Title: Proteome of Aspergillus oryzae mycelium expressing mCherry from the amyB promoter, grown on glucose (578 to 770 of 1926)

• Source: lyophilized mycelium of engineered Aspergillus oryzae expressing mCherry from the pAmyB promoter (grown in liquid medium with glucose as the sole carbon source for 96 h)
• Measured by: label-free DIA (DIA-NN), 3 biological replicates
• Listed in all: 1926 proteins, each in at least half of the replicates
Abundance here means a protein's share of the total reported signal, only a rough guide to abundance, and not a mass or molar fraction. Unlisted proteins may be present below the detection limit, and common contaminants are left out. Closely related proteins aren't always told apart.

gene	protein name	amount (%)	detected in
AO090012000200	AA_TRNA_LIGASE_II domain-containing protein	0.027	3/3
AO090038000610	Pribosyltran domain-containing protein	0.027	3/3
AO090011000942	AMP_N domain-containing protein	0.027	3/3
AO090003000297	DNA, SC003	0.027	3/3
AO090103000011	Tr-type G domain-containing protein	0.027	3/3
AO090003000769	DNA, SC003	0.027	3/3
AO090003000285	Tr-type G domain-containing protein	0.026	3/3
AO090005001538	DNA, SC005	0.026	3/3
AO090206000012	DNA, SC206	0.026	3/3
AO090012000915	DNA, SC012	0.026	3/3
AO090023000570	DNA, SC023	0.026	3/3
AO090102000586	Glyco_hydro_18 domain-containing protein	0.026	3/3
ddi1	DNA damage-inducible protein 1	0.026	3/3
AO090102000630	O-acetylhomoserine aminocarboxypropyltransferase	0.026	3/3
cpr6	Peptidyl-prolyl cis-trans isomerase D	0.026	3/3
AO090102000382	DNA, SC102	0.026	3/3
AO090011000351	Glycine cleavage system P protein	0.026	3/3
AO090003000402	Mitogen-activated protein kinase	0.025	3/3
AO090023000698	EVE domain-containing protein	0.025	3/3
AO090102000222	RRM domain-containing protein	0.025	3/3
AO090003000477	Histidine biosynthesis trifunctional protein	0.025	3/3
AO090010000447	DNA, SC010	0.025	3/3
AO090701000209	DUF89 domain-containing protein	0.025	3/3
AO090003001134	HECT domain-containing protein	0.025	3/3
AO090010000667	Fatty acid hydroxylase domain-containing protein	0.025	3/3
AO090011000599	Eukaryotic translation initiation factor 3 subunit L	0.025	3/3
fpr4	FK506-binding protein 4	0.025	3/3
AO090003000631	DNA, SC003	0.025	3/3
AO090003000613	L-ornithine N(5)-monooxygenase	0.025	3/3
AO090206000037	DNA, SC206	0.025	3/3
AO090003000595	Cytochrome b5 heme-binding domain-containing protein	0.025	3/3
AO090005001290	T-complex protein 1 subunit zeta	0.024	3/3
AO090103000347	DNA topoisomerase 2	0.024	3/3
AO090023000916	Ribonucleoside-diphosphate reductase	0.024	3/3
AO090026000192	SAP domain-containing protein	0.024	3/3
nop58	Nucleolar protein 58	0.024	3/3
AO090001000574	Proteasome subunit alpha type	0.024	3/3
AO090120000307	Ceramide-binding protein SVF1	0.024	3/3
AO090009000199	Mitogen-activated protein kinase	0.024	3/3
AO090701000398	DNA, SC111	0.024	3/3
pyrG	Orotidine 5'-phosphate decarboxylase	0.024	3/3
AO090023000854	ACT domain-containing protein	0.024	3/3
AO090012000414	DNA, SC012	0.024	3/3
AO090003001089	FBPase domain-containing protein	0.024	3/3
AO090011000326	MaoC-like domain-containing protein	0.024	3/3
AO090120000438	Chorismate mutase	0.024	3/3
AO090003000749	EB1 C-terminal domain-containing protein	0.024	3/3
AO090003000846	Proliferating cell nuclear antigen	0.023	3/3
AO090005000666	Protein kinase domain-containing protein	0.023	3/3
AO090011000940	Leucine aminopeptidase 2	0.023	3/3
AO090020000552	Serine/threonine-protein phosphatase	0.023	3/3
aclD	Thioredoxin reductase aclD	0.023	3/3
AO090012000199	T-complex protein 1 subunit alpha	0.023	3/3
AO090011000062	A_deaminase domain-containing protein	0.023	3/3
AO090005000718	Vesicular-fusion protein SEC18	0.023	3/3
AO090102000117	DNA, SC102	0.023	3/3
AO090120000396	DNA, SC113	0.023	3/3
AO090120000247	MPN domain-containing protein	0.023	3/3
AO090009000395	40S ribosomal protein S12	0.023	3/3
AO090102000291	FAD-binding PCMH-type domain-containing protein	0.023	3/3
AO090038000435	Eukaryotic translation initiation factor 3 subunit H	0.023	3/3
AO090003001137	DNA, SC003	0.023	3/3
AO090003001096	Carbonic anhydrase	0.023	3/3
AO090012001003	GFO_IDH_MocA domain-containing protein	0.023	3/3
AO090005000269	RRM domain-containing protein	0.023	3/3
AO090003000984	DNA, SC003	0.022	3/3
AO090009000295	AA_TRNA_LIGASE_II domain-containing protein	0.022	3/3
AO090009000473	Glutaredoxin domain-containing protein	0.022	3/3
AO090012000110	Peptide hydrolase	0.022	3/3
AO090026000725	DNA, SC026	0.022	3/3
sec31	Protein transport protein sec31	0.022	3/3
get3	ATPase get3	0.022	3/3
AO090005000114	AA_permease domain-containing protein	0.022	3/3
AO090023000682	Phospho-2-dehydro-3-deoxyheptonate aldolase	0.022	3/3
AO090103000406	acetyl-CoA C-acetyltransferase	0.022	3/3
AO090026000815	Uridylate kinase	0.022	3/3
AO090005001407	HTH cro/C1-type domain-containing protein	0.022	3/3
AO090012000773	Cation-transporting ATPase	0.022	3/3
AO090701000700	DNA, SC111	0.022	3/3
AO090701000781	DNA, SC111	0.022	3/3
AO090701000060	Proteasome endopeptidase complex	0.022	3/3
mcd4	GPI ethanolamine phosphate transferase 1	0.022	3/3
AO090005000465	DNA, SC005	0.022	3/3
AO090026000593	Protein kinase domain-containing protein	0.022	3/3
AO090038000283	RNB domain-containing protein	0.022	3/3
aroM	Pentafunctional AROM polypeptide	0.022	3/3
vac8	Vacuolar protein 8	0.022	3/3
AO090026000811	Eukaryotic translation initiation factor 3 subunit D	0.022	3/3
AO090001000101	DNA, SC001	0.021	3/3
AO090701000266	RRM domain-containing protein	0.021	3/3
AO090012000186	DNA, SC012	0.021	3/3
sec23	Protein transport protein sec23	0.021	3/3
AO090020000468	Dolichyl-diphosphooligosaccharide--protein glycosyltransferase subunit WBP1	0.021	3/3
sec13	Protein transport protein sec13	0.021	3/3
AO090012000827	T-complex protein 1 subunit gamma	0.021	3/3
AO090023000518	3-hydroxyisobutyrate dehydrogenase	0.021	3/3
AO090003001142	RuvB-like helicase	0.021	3/3
AO090102000204	Phospholipase	0.021	3/3
AO090012000638	Adenylyl cyclase-associated protein	0.021	3/3
AO090009000311	PX domain-containing protein	0.021	3/3
AO090026000504	Proteasome subunit alpha type	0.021	3/3
AO090003000615	Actin-related protein 2/3 complex subunit 5	0.021	3/3
AO090102000358	DNA, SC102	0.021	3/3
AO090166000070	DNA, SC166	0.021	2/3
AO090011000650	NMO domain-containing protein	0.021	3/3
AO090003000417	Trehalose-6-phosphate synthase	0.021	3/3
AO090005001426	G6PD_C domain-containing protein	0.021	3/3
AO090001000417	PCI domain-containing protein	0.021	3/3
AO090009000567	DNA, SC009	0.021	3/3
AO090001000680	AA_TRNA_LIGASE_II domain-containing protein	0.021	3/3
AO090011000719	MIF4G domain-containing protein	0.021	3/3
AO090701000783	Tryptophan--tRNA ligase, cytoplasmic	0.02	3/3
AO090005000780	dUTPase domain-containing protein	0.02	3/3
AO090001000524	MICOS complex subunit	0.02	3/3
AO090003001197	Small nuclear ribonucleoprotein Sm D3	0.02	3/3
hulA	Probable E3 ubiquitin-protein ligase hulA	0.02	3/3
AO090005001514	DNA, SC005	0.02	3/3
AO090120000145	DNA, SC113	0.02	3/3
sey1	Protein sey1	0.02	3/3
sec24	Protein transport protein sec24	0.02	3/3
AO090001000110	Thioredoxin	0.02	3/3
AO090001000488	PPM-type phosphatase domain-containing protein	0.02	3/3
AO090113000007	DNA, SC113	0.02	3/3
AO090011000357	Amidase domain-containing protein	0.02	3/3
AO090005000157	Proteasome subunit beta	0.02	3/3
AO090012000713	DNA, SC012	0.02	3/3
AO090701000867	DNA, SC111	0.02	3/3
AO090038000454	TPR_REGION domain-containing protein	0.02	3/3
AO090003001316	Cleavage and polyadenylation specificity factor subunit 5	0.02	3/3
AO090023000864	t-SNARE coiled-coil homology domain-containing protein	0.02	3/3
AO090003000972	DNA, SC003	0.02	3/3
AO090102000290	RmlD_sub_bind domain-containing protein	0.02	3/3
AO090005000838	AA_TRNA_LIGASE_II domain-containing protein	0.02	3/3
tif34	Eukaryotic translation initiation factor 3 subunit I	0.019	3/3
AO090009000711	D-3-phosphoglycerate dehydrogenase	0.019	3/3
fal1	ATP-dependent RNA helicase fal1	0.019	3/3
dbp2	ATP-dependent RNA helicase dbp2	0.019	3/3
AO090001000353	DNA, SC001	0.019	3/3
AO090020000471	DNA, SC020	0.019	3/3
cbr1	NADH-cytochrome b5 reductase 1	0.019	3/3
AO090102000348	GED domain-containing protein	0.019	3/3
AO090012000783	S1 motif domain-containing protein	0.019	3/3
AO090001000728	Actin-related protein 4	0.019	3/3
AO090003001138	DNA, SC003	0.019	3/3
AO090020000411	DNA, SC020	0.019	3/3
chsB	Chitin synthase B	0.019	3/3
AO090005001021	Elongation of fatty acids protein	0.019	3/3
AO090005000086	Phospho-2-dehydro-3-deoxyheptonate aldolase	0.019	3/3
AO090026000394	acetylornithine transaminase	0.019	3/3
AO090120000129	UBIQUITIN_CONJUGAT_2 domain-containing protein	0.019	3/3
AO090011000955	Aldedh domain-containing protein	0.018	3/3
AO090010000212	DNA, SC010	0.018	3/3
AO090120000172	Abhydrolase_2 domain-containing protein	0.018	3/3
AO090003000015	DNA, SC003	0.018	3/3
AO090010000541	Nitroreductase domain-containing protein	0.018	3/3
AO090002_m0380	NADH-ubiquinone oxidoreductase chain 5	0.018	3/3
AO090005000277	S-formylglutathione hydrolase	0.018	3/3
AO090003000904	C-8 sterol isomerase	0.018	3/3
AO090020000283	FAD_binding_3 domain-containing protein	0.018	3/3
AO090005001238	J domain-containing protein	0.018	3/3
AO090012001021	Dolichyl-phosphate-mannose--protein mannosyltransferase	0.018	3/3
AO090012000254	DNA, SC012	0.018	3/3
AO090011000484	DNA, SC011	0.018	3/3
AO090009000314	Aldedh domain-containing protein	0.018	3/3
AO090005001222	DNA, SC005	0.018	3/3
AO090102000561	DNA, SC102	0.018	3/3
AO090012000264	Aldedh domain-containing protein	0.018	3/3
AO090009000655	UV excision repair protein RAD23	0.018	3/3
AO090701000024	Protein kinase domain-containing protein	0.018	3/3
tif6	Eukaryotic translation initiation factor 6	0.018	3/3
AO090003000853	DNA, SC003	0.018	3/3
AO090003001121	acetyl-CoA C-acyltransferase	0.018	3/3
AO090701000343	DUF4440 domain-containing protein	0.018	3/3
AO090003001097	Carrier domain-containing protein	0.018	3/3
AO090012000925	Vacuolar protein sorting-associated protein 29	0.017	3/3
AO090005001458	Alpha-mann_mid domain-containing protein	0.017	3/3
AO090011000952	RRM domain-containing protein	0.017	3/3
AO090011000717	Protein YOP1	0.017	3/3
lys4	Homoaconitase, mitochondrial	0.017	3/3
AO090103000005	Thioredoxin-like_fold domain-containing protein	0.017	3/3
ADI1	1,2-dihydroxy-3-keto-5-methylthiopentene dioxygenase	0.017	3/3
AO090011000292	J domain-containing protein	0.017	3/3
AO090020000530	EMC1_C domain-containing protein	0.017	3/3
AO090003000466	CPSF_A domain-containing protein	0.017	3/3
AO090010000134	DNA, SC010	0.017	3/3
AO090001000337	Glycine cleavage system H protein	0.017	3/3
AO090026000842	sterol 14alpha-demethylase	0.017	3/3
AO090023000856	Ornithine carbamoyltransferase, mitochondrial	0.017	3/3
AO090011000795	SPX domain-containing protein	0.017	3/3
AO090020000332	DNA, SC020	0.017	3/3
AO090011000614	D-xylose reductase [NAD(P)H]	0.017	3/3
AO090023000078	DNA, SC023	0.017	3/3
cap1	F-actin-capping protein subunit alpha	0.017	3/3